**Staphylococcus aureus icd (Isocitrate dehydrogenase)**

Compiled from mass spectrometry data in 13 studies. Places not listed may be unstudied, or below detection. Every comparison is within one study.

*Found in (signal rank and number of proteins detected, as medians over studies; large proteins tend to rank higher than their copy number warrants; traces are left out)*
* cultured cells; #180 of 1300 (11 studies, middle half 78 to 230)

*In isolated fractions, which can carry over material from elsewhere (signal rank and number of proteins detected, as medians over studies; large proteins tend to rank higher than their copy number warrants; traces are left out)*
* cultured cells, cell surface; #58 of 560 (1 study)

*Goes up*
* cells of Staphylococcus aureus USA300 LAC grown in TSB; 6 h vs 3 h of growth: 3.8× (n=4)
* cells of Staphylococcus aureus USA300 LAC grown in TSB; 16 h vs 3 h of growth: 4.8× (n=4)
* secreted proteins from Staphylococcus aureus USA300 LAC cultures grown in TSB; 16 h vs 3 h of growth: 2× (n=4)
* Staphylococcus aureus JE2 (MRSA) cultures grown on agar; growth on bovine serum vs growth on BHI: 4.1× (n=5)
* Staphylococcus aureus JE2 (MRSA) cultures grown on agar; growth in milk vs growth on BHI: 2.1× (n=5)

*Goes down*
* Staphylococcus aureus strain BPH2760 cultured cells; pooled human serum (2 h) vs RPMI 1640 medium (2 h): 1.6× (n=6)
* Staphylococcus aureus USA300 LAC wild-type cells grown in TSB; 500 µM 2,2-dipyridyl (6 h) vs untreated: 3.2× (n=3)
* Staphylococcus aureus USA300 JE2 cultures in BHI broth; cefazolin (16 µg/mL) vs untreated: 1.8× (n=3)
* Staphylococcus aureus JE2 (MRSA) cultures grown on agar; growth in milk vs growth on bovine serum: 1.9× (n=5)

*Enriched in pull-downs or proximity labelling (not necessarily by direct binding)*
* probe-labelled proteins enriched from live Staphylococcus aureus USA300 TnpdxS cells; PL10 probe enrichment vs DMSO: 4.2× (n=3)